## Rattus norvegicus Anillin (Anlnl1)

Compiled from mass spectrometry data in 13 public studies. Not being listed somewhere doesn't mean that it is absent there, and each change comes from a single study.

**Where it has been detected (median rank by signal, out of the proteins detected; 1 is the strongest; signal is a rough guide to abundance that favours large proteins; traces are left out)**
frontal cortex — no. 1000 of 6700 (1 study)
hippocampus — no. 920 of 3800 (6 studies, 800 to 1100)
nucleus accumbens — no. 1000 of 4600 (1 study)
R28 cells — no. 1100 of 4200 (1 study)
neocortex — no. 1300 of 3300 (1 study)
astrocytes — no. 1500 of 3700 (1 study)
brain — no. 2100 of 5700 (2 studies, 1900 to 2200)
cerebral cortex — no. 2500 of 3900 (1 study)

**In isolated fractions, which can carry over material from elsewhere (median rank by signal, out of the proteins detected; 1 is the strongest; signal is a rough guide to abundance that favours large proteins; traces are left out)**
frontal cortex, synaptosomes — no. 1400 of 6700 (1 study)

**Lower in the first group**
hippocampus of 8.5-month-old male rats; NHE6 knockout vs wild type: 3.5-fold (n=7)
membrane-enriched fraction of rat L6 myoblast cell line differentiated into myotubes; 3 days of differentiation vs undifferentiated myoblasts: 1.9-fold (n=3)
membrane-enriched fraction of rat L6 myoblast cell line differentiated into myotubes; 7-day myotubes vs undifferentiated myoblasts: 1.7-fold (n=3)